# Arabidopsis thaliana BAG4 (BAG family molecular chaperone regulator 4) [Q8RX71]

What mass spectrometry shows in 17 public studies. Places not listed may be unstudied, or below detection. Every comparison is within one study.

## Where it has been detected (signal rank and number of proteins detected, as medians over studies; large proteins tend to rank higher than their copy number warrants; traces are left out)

• cell suspension culture [no. 1300 of 4800 (1 study)]
• cultured cells [no. 1900 of 3500 (3 studies, 880 to 3400)]
• leaf [no. 2200 of 3700 (1 study)]
• seedling [no. 3000 of 6300 (3 studies, 2800 to 3700)]
• leaf epidermis [no. 2400 of 3700 (1 study)]
• mature pollen [no. 2400 of 3700 (1 study)]
• seed [no. 4500 of 7800 (1 study)]
• whole plant [no. 4200 of 6500 (3 studies, 2900 to 4300)]

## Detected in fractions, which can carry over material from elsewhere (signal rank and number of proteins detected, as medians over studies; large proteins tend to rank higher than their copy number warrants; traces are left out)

• cell suspension culture, soluble fraction [no. 1000 of 6000 (1 study)]

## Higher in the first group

• Arabidopsis thaliana suspension cell cultures | phosphate vs phosphite | 1.6x (n=4)
• seeds of Arabidopsis thaliana accession Cvi-0 vs seeds of Arabidopsis thaliana accession Col-0 | Cvi-0 vs Col-0, imbibed seeds, monosomal fraction | 2.9x (n=3)
• seeds of Arabidopsis thaliana accession Cvi-0 vs seeds of Arabidopsis thaliana accession Col-0 | Cvi-0 vs Col-0, imbibed seeds, polysomal fraction | 3.4x (n=3)
• whole seedlings of Arabidopsis thaliana Col-0 grown 3 days in the dark | 72 h white light vs 0 h (etiolated) | 4.4x (n=3)
• whole seedlings of Arabidopsis thaliana Col-0 grown 3 days in the dark | 96 h white light vs 0 h (etiolated) | 3.5x (n=3)

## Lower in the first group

• Arabidopsis thaliana Col-0 plants | carbon starvation vs control with carbon | 7.4x (n=4)
• Arabidopsis thaliana plants | carbon starvation vs control with carbon, in atg5 knockout | quantified only in atg5 control (n=4)
• Arabidopsis thaliana plants | carbon starvation vs control with carbon, in atg7 knockout | 7.5x (n=4)